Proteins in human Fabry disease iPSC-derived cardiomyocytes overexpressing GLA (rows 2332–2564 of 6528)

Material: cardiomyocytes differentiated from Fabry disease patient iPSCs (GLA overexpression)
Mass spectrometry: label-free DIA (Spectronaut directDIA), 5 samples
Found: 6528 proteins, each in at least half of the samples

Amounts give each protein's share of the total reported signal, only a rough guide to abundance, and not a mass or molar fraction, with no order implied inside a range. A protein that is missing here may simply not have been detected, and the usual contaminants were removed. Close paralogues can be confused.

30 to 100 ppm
AARS2 (Alanine--tRNA ligase, mitochondrial)
ABCF3 (ATP-binding cassette sub-family F member 3)
ABHD14B (Putative protein-lysine deacylase ABHD14B)
ACP2 (Lysosomal acid phosphatase)
ACTR10 (Actin-related protein 10)
ADAR (Double-stranded RNA-specific adenosine deaminase)
ALAD (Delta-aminolevulinic acid dehydratase)
ARFGAP1 (ADP-ribosylation factor GTPase-activating protein 1)
ARID1B (AT-rich interactive domain-containing protein 1B)
ARMC1 (Armadillo repeat-containing protein 1)
ARMCX3 (Armadillo repeat-containing X-linked protein 3)
ASCC2 (Activating signal cointegrator 1 complex subunit 2)
ATP6V1D (V-type proton ATPase subunit D)
ATP6V1G1 (V-type proton ATPase subunit G 1)
BAIAP2 (BAR/IMD domain-containing adapter protein 2)
BCAP31 (B-cell receptor-associated protein 31)
BCLAF1 (Bcl-2-associated transcription factor 1)
C11orf54 (Ester hydrolase C11orf54)
CASP3 (Caspase-3)
CCDC124 (Coiled-coil domain-containing protein 124)
CDC42EP1 (Cdc42 effector protein 1)
CDC42EP3 (Cdc42 effector protein 3)
CDIPT (CDP-diacylglycerol--inositol 3-phosphatidyltransferase)
CDK5 (Cyclin-dependent kinase 5)
CDK6 (Cyclin-dependent kinase 6)
CDK9 (Cyclin-dependent kinase 9)
CEPT1 (Choline/ethanolaminephosphotransferase 1)
CERS6 (Ceramide synthase 6)
CLIP1 (CAP-Gly domain-containing linker protein 1)
CNP (2',3'-cyclic-nucleotide 3'-phosphodiesterase)
COL14A1 (Collagen alpha-1(XIV) chain)
COPS7A (COP9 signalosome complex subunit 7a)
COX17 (Cytochrome c oxidase copper chaperone)
CPSF7 (Cleavage and polyadenylation specificity factor subunit 7)
CTNNA3 (Catenin alpha-3)
CUL4B (Cullin-4B)
DCAF8 (DDB1- and CUL4-associated factor 8)
DCXR (L-xylulose reductase)
DDX3Y (ATP-dependent RNA helicase DDX3Y)
DHX30 (ATP-dependent RNA helicase DHX30)
DIABLO (Diablo IAP-binding mitochondrial protein)
DIAPH1 (Protein diaphanous homolog 1)
DIPK2A (Divergent protein kinase domain 2A)
DLG1 (Disks large homolog 1)
DOHH (Deoxyhypusine hydroxylase)
DRAP1 (Dr1-associated corepressor)
DRG1 (Developmentally-regulated GTP-binding protein 1)
DYNLT1 (Dynein light chain Tctex-type 1)
E9PSI1 (readthrough, Transmembrane 9 superfamily member)
EFL1 (Elongation factor-like GTPase 1)
EIF2A (Eukaryotic translation initiation factor 2A)
EIF2B4 (Translation initiation factor eIF2B subunit delta)
EIF2B5 (Translation initiation factor eIF2B subunit epsilon)
ELMOD2 (ELMO domain-containing protein 2)
EMC7 (Endoplasmic reticulum membrane protein complex subunit 7)
EXOC3 (Exocyst complex component 3)
EXOC6B (Exocyst complex component 6B)
FAM162A (Protein FAM162A)
FAR1 (Fatty acyl-CoA reductase 1)
FILIP1 (Filamin-A-interacting protein 1)
FKBP8 (Peptidyl-prolyl cis-trans isomerase FKBP8)
FLRT2 (Leucine-rich repeat transmembrane protein FLRT2)
FMR1 (Fragile X messenger ribonucleoprotein 1)
FNBP1 (Formin-binding protein 1)
FNDC3A (Fibronectin type-III domain-containing protein 3A)
FNDC3B (Fibronectin type III domain-containing protein 3B)
FOXRED1 (FAD-dependent oxidoreductase domain-containing protein 1)
FREM1 (FRAS1-related extracellular matrix protein 1)
GJA1 (Gap junction alpha-1 protein)
GOLGB1 (Golgin subfamily B member 1)
GON7 (EKC/KEOPS complex subunit GON7)
GPRC5A (Retinoic acid-induced protein 3)
GPX4 (Phospholipid hydroperoxide glutathione peroxidase GPX4)
GTPBP4 (GTP-binding protein 4)
GUCY1B1 (Guanylate cyclase soluble subunit beta-1)
H6PD (GDH/6PGL endoplasmic bifunctional protein)
HDDC2 (5'-deoxynucleotidase HDDC2)
HEXIM1 (Protein HEXIM1)
HOMER1 (Homer protein homolog 1)
HPRT1 (Hypoxanthine-guanine phosphoribosyltransferase)
ICMT (Protein-S-isoprenylcysteine O-methyltransferase)
IFT27 (Intraflagellar transport protein 27 homolog)
IGF2 (Insulin-like growth factor 2)
IKBKB (Inhibitor of nuclear factor kappa-B kinase subunit beta)
INPPL1 (Phosphatidylinositol 3,4,5-trisphosphate 5-phosphatase 2)
ITGA7 (Integrin alpha-7)
ITPR1 (Inositol 1,4,5-trisphosphate-gated calcium channel ITPR1)
IVD (Isovaleryl-CoA dehydrogenase, mitochondrial)
KLC4 (Kinesin light chain 4)
LANCL2 (LanC-like protein 2)
LIG3 (DNA ligase 3)
LIN7C (Protein lin-7 homolog C)
LLGL1 (Lethal(2) giant larvae protein homolog 1)
LMF2 (Lipase maturation factor 2)
LRRC57 (Leucine-rich repeat-containing protein 57)
LUC7L3 (Luc7-like protein 3)
MAOB (Amine oxidase [flavin-containing] B)
MAPK14 (Mitogen-activated protein kinase 14)
MEAK7 (MTOR-associated protein MEAK7)
MECR (Enoyl-[acyl-carrier-protein] reductase, mitochondrial)
MED29 (Mediator of RNA polymerase II transcription subunit 29)
MGST1 (Microsomal glutathione S-transferase 1)
MLYCD (Malonyl-CoA decarboxylase, mitochondrial)
MPI (Mannose-6-phosphate isomerase)
MRPL14 (Large ribosomal subunit protein uL14m)
MRPL38 (Large ribosomal subunit protein mL38)
MRPL39 (Large ribosomal subunit protein mL39)
MRPL41 (Large ribosomal subunit protein mL41)
MRPL46 (Large ribosomal subunit protein mL46)
MRPL53 (Large ribosomal subunit protein mL53)
MRPS31 (Small ribosomal subunit protein mS31)
MRPS5 (Small ribosomal subunit protein uS5m)
MRTO4 (mRNA turnover protein 4 homolog)
MSH6 (DNA mismatch repair protein Msh6)
MT-ND4 (NADH-ubiquinone oxidoreductase chain 4)
MTCH1 (Mitochondrial carrier homolog 1)
MTOR (Serine/threonine-protein kinase mTOR)
MYH7B (Myosin-7B)
MYL6B (Myosin light chain 6B)
MYLK3 (Myosin light chain kinase 3)
NAE1 (NEDD8-activating enzyme E1 regulatory subunit)
NCBP1 (Nuclear cap-binding protein subunit 1)
NDUFAF2 (NADH dehydrogenase [ubiquinone] 1 alpha subcomplex assembly factor 2)
NDUFB7 (NADH dehydrogenase [ubiquinone] 1 beta subcomplex subunit 7)
NFU1 (NFU1 iron-sulfur cluster scaffold homolog, mitochondrial)
NLN (Neurolysin, mitochondrial)
NMT1 (Glycylpeptide N-tetradecanoyltransferase 1)
NOP2 (28S rRNA (cytosine(4447)-C(5))-methyltransferase)
NPC1 (NPC intracellular cholesterol transporter 1)
NQO2 (Ribosyldihydronicotinamide dehydrogenase [quinone])
NUDT2 (Bis(5'-nucleosyl)-tetraphosphatase [asymmetrical])
NUP37 (Nucleoporin Nup37)
OCIAD2 (OCIA domain-containing protein 2)
OSBPL11 (Oxysterol-binding protein-related protein 11)
PAF1 (RNA polymerase II-associated factor 1 homolog)
PALS2 (Protein PALS2)
PAWR (PRKC apoptosis WT1 regulator protein)
PFDN5 (Prefoldin subunit 5)
PIGK (GPI-anchor transamidase)
PIN4 (Peptidyl-prolyl cis-trans isomerase NIMA-interacting 4)
PIP4K2B (Phosphatidylinositol 5-phosphate 4-kinase type-2 beta)
PNN (Pinin)
POLR2I (DNA-directed RNA polymerase II subunit RPB9)
PPA2 (Inorganic pyrophosphatase 2, mitochondrial)
PPIL1 (Peptidyl-prolyl cis-trans isomerase-like 1)
PPM1B (Protein phosphatase 1B)
PPP2R5D (Serine/threonine-protein phosphatase 2A 56 kDa regulatory subunit delta isoform)
PREB (Guanine nucleotide-exchange factor SEC12)
PREPL (Prolyl endopeptidase-like)
PRKAA1 (5'-AMP-activated protein kinase catalytic subunit alpha-1)
PRKAA2 (5'-AMP-activated protein kinase catalytic subunit alpha-2)
PRPF40A (Pre-mRNA-processing factor 40 homolog A)
PRPS2 (Ribose-phosphate pyrophosphokinase 2)
PRUNE1 (Exopolyphosphatase PRUNE1)
PRXL2A (Peroxiredoxin-like 2A)
PTX3 (Pentraxin-related protein PTX3)
PXN (Isoform of P49023, Paxillin)
QNG1 (Queuosine 5'-phosphate N-glycosylase/hydrolase)
RAB1B (Ras-related protein Rab-1B)
RAB3GAP2 (Rab3 GTPase-activating protein non-catalytic subunit)
RAB5A (Ras-related protein Rab-5A)
RABIF (Guanine nucleotide exchange factor MSS4)
RBM12B (RNA-binding protein 12B)
RHEB (GTP-binding protein Rheb)
RIPK1 (Receptor-interacting serine/threonine-protein kinase 1)
RP2 (Protein XRP2)
RPL18A (Large ribosomal subunit protein eL20)
RPL37A (Large ribosomal subunit protein eL43)
RPS6KA3 (Ribosomal protein S6 kinase alpha-3)
RRAS2 (Ras-related protein R-Ras2)
SCAMP4 (Secretory carrier-associated membrane protein 4)
SCRN2 (Secernin-2)
SEC24A (Protein transport protein Sec24A)
SEC62 (Translocation protein SEC62)
SETD3 (Actin-histidine N-methyltransferase)
SLC20A2 (Sodium-dependent phosphate transporter 2)
SLC25A20 (Mitochondrial carnitine/acylcarnitine carrier protein)
SLC35A4 (SLC35A4 upstream open reading frame protein)
SLC7A1 (High affinity cationic amino acid transporter 1)
SMARCA4 (SWI/SNF-related matrix-associated actin-dependent regulator of chromatin subfamily A member 4)
SMARCC2 (SWI/SNF complex subunit SMARCC2)
SMC3 (Structural maintenance of chromosomes protein 3)
SMPD1 (Sphingomyelin phosphodiesterase)
SNRNP40 (U5 small nuclear ribonucleoprotein 40 kDa protein)
SNRPB2 (U2 small nuclear ribonucleoprotein B'')
SNRPF (Small nuclear ribonucleoprotein F)
SORBS1 (Sorbin and SH3 domain-containing protein 1)
SPAG9 (C-Jun-amino-terminal kinase-interacting protein 4)
SPINT1 (Kunitz-type protease inhibitor 1)
SPTLC2 (Serine palmitoyltransferase 2)
SRGAP2 (SLIT-ROBO Rho GTPase-activating protein 2)
SRSF5 (Serine/arginine-rich splicing factor 5)
STING1 (Stimulator of interferon genes protein)
STRN3 (Striatin-3)
STX18 (Syntaxin-18)
SUPV3L1 (ATP-dependent RNA helicase SUPV3L1, mitochondrial)
SYMPK (Symplekin)
SYNM (Synemin)
TBC1D4 (TBC1 domain family member 4)
TBL2 (Transducin beta-like protein 2)
TCAF1 (TRPM8 channel-associated factor 1)
TCOF1 (Treacle protein)
THBD (Thrombomodulin)
THOC6 (THO complex subunit 6)
THUMPD1 (THUMP domain-containing protein 1)
TIMM8B (Mitochondrial import inner membrane translocase subunit Tim8 B)
TMEM165 (Putative divalent cation/proton antiporter TMEM165)
TMEM245 (Transmembrane protein 245)
TMEM263 (Transmembrane protein 263)
TNPO2 (Transportin-2)
TNS3 (Tensin-3)
TOMM34 (Mitochondrial import receptor subunit TOM34)
TRIOBP (TRIO and F-actin-binding protein)
TRIP13 (Pachytene checkpoint protein 2 homolog)
TRIP6 (Thyroid receptor-interacting protein 6)
TRRAP (Isoform of Q9Y4A5, Transformation/transcription domain-associated protein)
TSC2 (Tuberin)
TSPAN15 (Tetraspanin-15)
UBA5 (Ubiquitin-like modifier-activating enzyme 5)
UBE2B (Ubiquitin-conjugating enzyme E2 B)
UBE2R2 (Ubiquitin-conjugating enzyme E2 R2)
UBE4B (Ubiquitin conjugation factor E4 B)
USE1 (Vesicle transport protein USE1)
USP13 (Ubiquitin carboxyl-terminal hydrolase 13)
USP39 (Ubiquitin carboxyl-terminal hydrolase 39)
VAC14 (Protein VAC14 homolog)
VPS13C (Intermembrane lipid transfer protein VPS13C)
VPS45 (Vacuolar protein sorting-associated protein 45)
WASF2 (Actin-binding protein WASF2)
WDR36 (WD repeat-containing protein 36)
ZC3H15 (Zinc finger CCCH domain-containing protein 15)
ZC3HAV1 (Zinc finger CCCH-type antiviral protein 1)
ZCCHC3 (Zinc finger CCHC domain-containing protein 3)